**Sus scrofa TMEM231 – Transmembrane protein 231**

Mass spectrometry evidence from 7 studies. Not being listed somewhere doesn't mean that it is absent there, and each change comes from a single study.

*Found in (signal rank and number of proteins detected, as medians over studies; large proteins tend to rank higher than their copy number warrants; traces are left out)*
* granulosa cells  no. 1900 of 3700 (2 studies, 1700 to 2100)
* pancreatic ductal organoids  no. 2900 of 8300 (1 study)
* pancreas  no. 3000 of 6000 (1 study)
* anterior pituitary cells  no. 3100 of 6400 (1 study)
* endometrium  no. 3000 of 5100 (1 study)
* lung  no. 3300 of 6100 (1 study)